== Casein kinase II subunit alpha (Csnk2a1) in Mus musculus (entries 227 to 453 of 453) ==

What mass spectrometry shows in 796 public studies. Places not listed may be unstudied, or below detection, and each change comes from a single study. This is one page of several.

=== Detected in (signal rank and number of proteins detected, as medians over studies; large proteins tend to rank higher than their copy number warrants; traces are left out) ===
- colon absorptive progenitor cells | no. 780 of 1600 (1 study)
- distal colon | no. 1500 of 6000 (1 study)
- lung neutrophils | no. 1200 of 4000 (2 studies, 510 to 2000)
- right ventricle | no. 1400 of 4900 (3 studies, 1200 to 1600)
- left ventricle | no. 1400 of 4900 (4 studies, 1100 to 2200)
- nucleus pulposus | no. 1300 of 4300 (1 study)
- skin fibroblasts | no. 1500 of 5400 (1 study)
- B16 cells | no. 1500 of 5600 (1 study)
- soleus muscle | no. 1400 of 4800 (5 studies, 910 to 1700)
- lymph node T cells | no. 1700 of 7000 (1 study)
- right atrium | no. 1500 of 5500 (2 studies, 1300 to 1700)
- intestine | no. 1800 of 7600 (3 studies, 950 to 3100)
- nucleus accumbens | no. 830 of 1700 (4 studies, 580 to 1000)
- gonadal white adipose tissue | no. 660 of 1000 (1 study)
- round spermatids | no. 1600 of 6100 (2 studies, 1500 to 1700)
- intestinal epithelial cells | no. 1700 of 7300 (1 study)
- tenocytes | no. 1600 of 6200 (1 study)
- heart left ventricle | no. 1400 of 4600 (4 studies, 880 to 1700)
- caudate putamen | no. 790 of 1500 (1 study)
- ML-1 cells | no. 1700 of 7000 (1 study)
- left atrium | no. 1500 of 5300 (2 studies, 1300 to 1800)
- skeletal muscle | no. 1200 of 3500 (14 studies, middle half 1100 to 1500)
- brown adipose tissue | no. 1400 of 4500 (10 studies, middle half 1200 to 2100)
- colon secretory progenitor cells | no. 710 of 1100 (1 study)
- naive CD4+ T cells | no. 1200 of 3500 (4 studies, 910 to 1800)
- N9 microglia | no. 1700 of 6300 (1 study)
- tibialis anterior muscle | no. 940 of 2000 (3 studies, 740 to 1300)
- pancreas | no. 1800 of 7000 (3 studies, 1600 to 1800)
- hepatocytes | no. 1500 of 4900 (4 studies, 730 to 2300)
- tendon | no. 1300 of 3600 (1 study)
- middle cerebral artery | no. 700 of 1100 (1 study)
- kidney | no. 1500 of 5100 (27 studies, middle half 1200 to 1800)
- calvaria | no. 1400 of 4600 (1 study)
- forearm bone | no. 1700 of 6400 (1 study)
- gonadal white adipocytes | no. 1900 of 7600 (1 study)
- lung | no. 1600 of 5700 (18 studies, middle half 1200 to 1900)
- colon | no. 1300 of 3300 (12 studies, middle half 1100 to 1700)
- femur | no. 1300 of 3700 (2 studies, 730 to 1900)
- intestinal villus | no. 710 of 1000 (1 study)
- pelvis | no. 1700 of 6100 (1 study)
- gastric epithelial cells | no. 1500 of 4400 (1 study)
- RIL-175 cells | no. 970 of 1900 (1 study)
- tail tendon | no. 1100 of 2300 (1 study)
- superior mesenteric artery | no. 1100 of 2400 (1 study)
- late 1-cell embryo | no. 1600 of 5200 (2 studies, 1200 to 2100)
- heart | no. 1400 of 3900 (29 studies, middle half 1200 to 1600)
- midbrain | no. 1600 of 5100 (1 study)
- aortic root | no. 1100 of 2400 (1 study)
- bone marrow neutrophils | no. 1500 of 4000 (3 studies, 1100 to 1900)
- bone marrow-derived macrophages | no. 1500 of 4300 (12 studies, middle half 1300 to 1700)
- abscess interface (Mus musculus with Staphylococcus aureus) | no. 1100 of 2200 (1 study)
- liver | no. 1600 of 4800 (84 studies, middle half 1300 to 2000)
- hematopoietic stem cells | no. 1700 of 5100 (2 studies, 780 to 2500)
- sciatic nerve | no. 1700 of 5500 (6 studies, 600 to 2000)
- LSK hematopoietic stem and progenitor cells | no. 910 of 1500 (1 study)
- adipose tissue | no. 1900 of 6500 (1 study)
- gastrocnemius muscle | no. 1500 of 3800 (4 studies, 1400 to 1700)
- bone marrow-derived dendritic cells | no. 1400 of 3200 (1 study)
- full-grown oocytes | no. 1400 of 3200 (2 studies, 880 to 1900)
- mini-oocytes | no. 2000 of 6000 (1 study)
- muscle-tendon junction | no. 1500 of 3400 (1 study)
- Hoxb8-FL cells | no. 1300 of 2600 (1 study)
- alveolar type 2 cells | no. 1600 of 3700 (1 study)
- subcutaneous adipose tissue | no. 2000 of 6200 (2 studies, 1200 to 2800)
- EpH4 cells | no. 1100 of 1800 (1 study)
- MH22a cells | no. 2100 of 6300 (1 study)
- glomerulus | no. 2100 of 6100 (3 studies, 1100 to 3600)
- skin | no. 1400 of 2700 (3 studies, 1100 to 1600)
- pulmonary artery smooth muscle cells | no. 1300 of 2200 (1 study)
- CT26 cells | no. 1300 of 2100 (1 study)
- blood basophils | no. 1700 of 3700 (1 study)
- dorsal root ganglion macrophages | no. 1200 of 1900 (1 study)
- bone marrow-derived macrophages (Mus musculus with Mycobacterium avium) | no. 1300 of 2100 (1 study)
- peritoneal exudate cells | no. 1900 of 4700 (1 study)
- monocytic MDSCs | no. 1200 of 1900 (1 study)
- quadriceps muscle | no. 1800 of 4000 (3 studies, 1200 to 2000)
- rectus femoris muscle | no. 1500 of 2700 (1 study)
- primary hepatocytes | no. 2000 of 4900 (2 studies, 1400 to 2700)
- peritoneal mast cells | no. 2000 of 4700 (1 study)
- kidney tubules | no. 2300 of 6100 (2 studies, 2100 to 2500)
- kidney (Mus musculus with Mouse kidney parvovirus) | no. 1300 of 2100 (1 study)
- circle of Willis | no. 1900 of 4000 (1 study)
- sublingual gland | no. 1800 of 3900 (1 study)
- aorta | no. 2000 of 4400 (3 studies, 1900 to 2300)
- subcutaneous white adipose tissue | no. 2400 of 6100 (3 studies, 1500 to 2600)
- heart infarct border zone | no. 1700 of 2900 (1 study)
- colon (Mus musculus with Citrobacter rodentium) | no. 2100 of 4700 (1 study)
- Th17 cells | no. 2100 of 4600 (2 studies, 660 to 3600)
- induced regulatory T cells | no. 1900 of 3800 (1 study)
- mast cells | no. 2600 of 6600 (1 study)
- submandibular gland | no. 2000 of 3900 (1 study)
- hepatoma cells | no. 3000 of 8600 (1 study)
- RAW264.7 cells (Mus musculus with Streptococcus suis) | no. 1700 of 2800 (1 study)
- inhibitory forebrain neurons | no. 2000 of 3800 (1 study)
- blood plasma | no. 1600 of 2400 (1 study)
- bone marrow-derived dendritic cells (Mus musculus with Murine coronavirus) | no. 1700 of 2600 (1 study)
- synovial fluid cells | no. 2100 of 3100 (1 study)

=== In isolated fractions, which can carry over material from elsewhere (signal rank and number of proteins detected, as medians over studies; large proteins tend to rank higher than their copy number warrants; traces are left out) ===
- B16-F10 cells, protein aggregates | no. 5 of 1400 (1 study)
- Neuro-2a cells, insoluble fraction | no. 69 of 800 (1 study)
- C2C12 cells, nucleus | no. 200 of 5800 (1 study)
- embryonic stem cells, nucleus | no. 300 of 5400 (2 studies, 250 to 340)
- brain microvessels, microvascular fragments | no. 460 of 9100 (1 study)
- B16-F10 cells, extracellular vesicles | no. 190 of 1500 (1 study)
- embryonic stem cells, nuclear extract | no. 290 of 3200 (2 studies, 280 to 310)
- brain, nucleus | no. 300 of 3100 (1 study)
- brain, synaptic vesicles | no. 330 of 3100 (1 study)
- RAW264.7 osteoclast-like cells, extracellular vesicles | no. 150 of 610 (1 study)
- embryonic stem cells, ribosome-associated proteins | no. 160 of 730 (1 study)
- brain, synaptoneurosomes | no. 400 of 4300 (1 study)
- C2C12 cells, cytoplasm | no. 540 of 6900 (1 study)
- neocortex, 80S ribosomes | no. 310 of 2200 (1 study)
- embryonic stem cells, cytosol | no. 380 of 3300 (1 study)
- liver, nucleus | no. 360 of 2800 (1 study)
- J774 macrophages, light membranes | no. 380 of 3100 (1 study)
- retina outer nuclear layer, outer nuclear layer | no. 390 of 3200 (1 study)
- kidney, nuclear extract | no. 600 of 7200 (1 study)
- spinal cord, insoluble fraction | no. 440 of 3800 (1 study)
- T-cell blasts, exosomes | no. 420 of 3500 (1 study)
- MIN6 cells, extracellular vesicles | no. 240 of 1100 (1 study)
- embryonic stem cells, ribosome pellet | no. 200 of 730 (1 study)
- cytotoxic T cells, extracellular vesicles | no. 290 of 1500 (1 study)
- cortical neuron neurites, neurites | no. 500 of 4500 (1 study)
- pancreas, soluble fraction | no. 470 of 4000 (1 study)
- hippocampus, cytosol | no. 660 of 7800 (1 study)
- neocortex, polysomes | no. 340 of 2000 (1 study)
- cortical neuron soma, soma | no. 610 of 5800 (1 study)
- cerebral cortex, cytosol | no. 720 of 8200 (1 study)
- cerebral cortex, synaptoneurosomes | no. 600 of 5500 (2 studies, 480 to 700)
- brain, pericentric heterochromatin | no. 440 of 2800 (1 study)
- liver, pericentric heterochromatin | no. 400 of 2100 (1 study)
- liver, nuclear extract | no. 690 of 6500 (1 study)
- mesothelial cells, cytosol | no. 560 of 4200 (1 study)
- embryonic fibroblasts, chromatin gradient fraction 4 | no. 380 of 1900 (1 study)
- striatum, synaptosomes | no. 790 of 7800 (1 study)
- adipocytes, extracellular vesicles | no. 380 of 1800 (1 study)
- cortical neurons, axons | no. 310 of 1100 (1 study)
- placenta, extracellular vesicles | no. 320 of 1200 (1 study)
- bone marrow, cytoplasm | no. 790 of 7300 (1 study)
- hippocampus, FACS-sorted mossy fiber synaptosomes | no. 460 of 2400 (1 study)
- retina photoreceptor segments, photoreceptor segments | no. 520 of 3000 (1 study)
- GT1-7 cells, light organelle pellet | no. 570 of 3500 (1 study)
- brain, membranes | no. 600 of 3900 (2 studies, 520 to 690)
- lung, nuclear extract | no. 840 of 7400 (1 study)
- embryonic stem cells, chromatin | no. 580 of 3500 (5 studies, 420 to 1200)
- cortical neurons, membranes | no. 440 of 1900 (1 study)
- GT1-7 cells, mitochondria | no. 610 of 3400 (1 study)
- synaptosomes | no. 500 of 2300 (2 studies, 440 to 550)
- forebrain excitatory neurons, nucleus | no. 480 of 2100 (1 study)
- striatum synaptosomes, synaptosomes | no. 530 of 2500 (1 study)
- B16-F1R2 cells, extracellular vesicles | no. 410 of 1500 (1 study)
- brain, extracellular vesicles | no. 640 of 3700 (1 study)
- B16-F1 cells, extracellular vesicles | no. 400 of 1500 (1 study)
- early differentiated embryonic stem cells, chromatin | no. 700 of 4200 (1 study)
- hippocampus, synaptosomes | no. 760 of 4800 (5 studies, 470 to 1000)
- stem cells, chromatin | no. 730 of 4300 (1 study)
- cerebral cortex, synaptosomes | no. 920 of 6400 (2 studies, 880 to 960)
- embryonic stem cells, mitotic chromosomes | no. 640 of 3100 (1 study)
- hippocampus, P2 membrane fraction | no. 640 of 2900 (1 study)
- bone marrow neutrophils, neutrophil extracellular traps (Mus musculus with SFTS virus) | no. 790 of 4200 (1 study)
- epiblast stem cells, chromatin | no. 800 of 4000 (1 study)
- mesothelial cells, membranes | no. 990 of 6000 (1 study)
- intestinal organoids, mitochondria | no. 670 of 2700 (1 study)
- brain, mitochondria | no. 640 of 2400 (1 study)
- hepatic stellate cells, cytosol | no. 740 of 3100 (1 study)
- primary myoblasts, cytoplasm | no. 820 of 3800 (1 study)
- frontal cortex, synaptosomes | no. 740 of 3000 (1 study)
- embryonic fibroblasts, membranes | no. 840 of 3700 (1 study)
- bone marrow neutrophils, neutrophil extracellular traps | no. 980 of 4600 (1 study)
- iKras PDAC cells, OOPS organic phase | no. 760 of 2800 (1 study)
- liver, cytoplasm | no. 1200 of 6600 (1 study)
- small intestinal epithelial cells, cytosol | no. 1000 of 4900 (1 study)
- small intestinal epithelial cells, membranes | no. 1200 of 6400 (1 study)
- gastrocnemius muscle, soluble fraction | no. 1000 of 4300 (1 study)
- brain and spinal cord, myelin | no. 1000 of 4400 (1 study)
- lung, extracellular vesicles | no. 940 of 3600 (1 study)
- skeletal muscle, soluble fraction | no. 870 of 3100 (1 study)
- T-cell blasts, T-cell immunological synaptosomes | no. 910 of 3300 (1 study)
- heart left ventricle, soluble fraction | no. 1000 of 3800 (1 study)
- liver, post-nuclear supernatant | no. 1100 of 3800 (1 study)
- pluripotent stem cells, chromatin | no. 1300 of 5600 (1 study)
- retina, membranes | no. 1200 of 4200 (1 study)
- inferior colliculus, synaptosome-enriched P2 fraction | no. 1300 of 4700 (1 study)
- gonadal white adipocytes, culture medium | no. 1600 of 6900 (1 study)
- bone marrow, membranes | no. 2100 of 8500 (1 study)

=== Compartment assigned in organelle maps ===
- cytoplasm (UniProt gives nucleus) | liver

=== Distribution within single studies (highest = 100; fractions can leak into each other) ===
- blastocyst 100, morula 66, 8-cell embryo 44, 2-cell embryo 44, down to metaphase II oocytes 33
- thymus 100, spleen 49, lung 24, kidney 4
- brain 100, liver 55, kidney 51
- brain 100, bone marrow 71, large intestine 69, skeletal muscle 68, down to lung 43

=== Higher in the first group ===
- trametinib plus nintedanib (3 days) vs untreated, in secreted proteins in concentrated culture supernatant of mouse 9091 pancreatic cancer cells: 1.9x (n=3)
- trametinib plus nintedanib (7 days) vs untreated, in secreted proteins in concentrated culture supernatant of mouse 9091 pancreatic cancer cells: 2.7x (n=3)
- LPS + IL-4 stimulation vs naive, in primary B cells from mouse lymph nodes, activated in culture: 1.7x (n=3)
- activated vs naive, in primary B cells from mouse lymph nodes: 1.7x (n=3)
- LPS and IL-4 (24 h) vs naive, in CD19+ B cells sorted from lymph nodes of adult C57BL/6 mice: 1.6x (n=3)
- anti-IgM + anti-CD40 (40 h) vs naive, in B cells purified from lymph nodes of adult C57BL/6 mice: 1.7x (n=3)
- anti-IgM + anti-CD40 + IL-4 (40 h) vs naive, in B cells purified from lymph nodes of adult C57BL/6 mice: 1.7x (n=3)
- blastocyst vs full-grown oocyte, in blastocysts from C57BL/6J female x PWK/PhJ male mice, cultured in vitro from 8-cell embryos vs full-grown oocytes of C57BL/6J female mice: 2.4x (n=2)
- CD3/CD28 activation for 48 h vs non-stimulated, empty vector, in primary CD4+ T cells from mice transduced with an empty vector: 1.5x (n=4)
- CD3/CD28 stimulation for 48 h vs not stimulated, Foxk1 knockout, in CD8+ T cells from wild-type mice: 1.9x (n=4)
- RAPIDASH eluate vs sucrose cushion pellet, in ribosome-associated proteins enriched by RAPIDASH from mouse E14 embryonic stem cells vs ribosome-containing sucrose cushion pellet from mouse E14 embryonic stem cells: 1.4x (n=3)
- unilateral ureteral obstruction vs sham operation, in kidney of adult mice: 1.8x (n=5)
- alectinib vs DMSO, in mouse lung tumor-derived cells expressing Eml4-Alk variant 1: 1.8x (n=4)
- day 21 vs day 7 of osteogenic differentiation, in matrix vesicles isolated from extracellular matrix of MC3T3-E1 mouse osteoblast cultures: 1.9x (n=3)
- 24 h activation with anti-CD3/CD28 vs resting, young mice, in naive CD4+ T cells purified from spleens of mice: 1.7x (n=3)
- valinomycin with oleic acid vs valinomycin alone, in mouse NIH-3T3 fibroblasts: 1.6x (n=3)
- 24 h 2D culture of primary hepatocytes vs whole liver, in primary hepatocytes isolated from liver of adult male C57BL/6NTac mice and 2D-cultured vs liver of adult male C57BL/6NTac mice: 2x (n=8)

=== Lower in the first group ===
- obese vs lean mice, ultracentrifugation-isolated AdEVs, in adipocyte-derived extracellular vesicles from epididymal white adipose tissue of male C57BL/6J mice, isolated by ultracentrifugation: 2.1x (n=4)
- wild-type Citrobacter rodentium infection vs uninfected, in intestinal epithelial cells isolated from the colon of mice: 1.4x (n=2)
- 4 weeks vs 1 week of age, in kidney of C57BL/6J mice: 1.5x (n=10)
- valinomycin vs vehicle, in mouse NIH-3T3 fibroblasts: 2.6x (n=3)
- postnatal day 5 vs day 2, in oocytes isolated from mouse ovaries: 1.5x (n=6)
- exercise training vs sedentary, in triceps muscle of mice: 2x (n=5)

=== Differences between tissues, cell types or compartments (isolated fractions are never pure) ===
- isolated brain endothelial cells vs full brain tissue, in Mus musculus: 1.6x lower (n=4)
- cerebellum vs hippocampus, males, in Mus musculus synaptic membranes: 1.7x higher (n=4)
- GFP-positive interneurons vs GFP-negative cells, both from sham mice, in Mus musculus: 1.6x higher (n=6)
- kidney vs brain, in Mus musculus: 1.7x lower (n=2)
- kidney vs brain, in Mus musculus: 2x lower (n=2)
- liver vs brain, in Mus musculus: 1.7x lower (n=2)
- liver vs brain, in Mus musculus: 1.8x lower (n=2)
- lung vs kidney, in Mus musculus: 5x higher (n=3)
- lung vs liver, ZT7, in Mus musculus nuclear extract: 1.7x lower (n=3)
- nucleus vs cytosol, in mouse neural stem cells: 1.5x lower (n=4)
- TIS vs parental cell lysate, in Mus musculus T-cell blasts: 1.5x lower (n=3)
- exosomes vs parental cell lysate, in Mus musculus T-cell blasts: 2.5x higher (n=3)
- thymus vs spleen, in Mus musculus: 1.8x higher (n=3)

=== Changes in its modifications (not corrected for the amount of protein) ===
- S287 phosphorylation (Q60737): 32 °C vs 37 °C, both in 350 mOsm/l medium, in quiescent primary lung fibroblasts from mice, grown to confluence in culture: 1.6x lower (n=2)
- Y12 phosphotyrosine (Q60737): Fgfr2 lacking exon 18 vs full-length Fgfr2, in mouse NMuMG mammary epithelial cells stably expressing the indicated construct: 7.4x lower (n=3)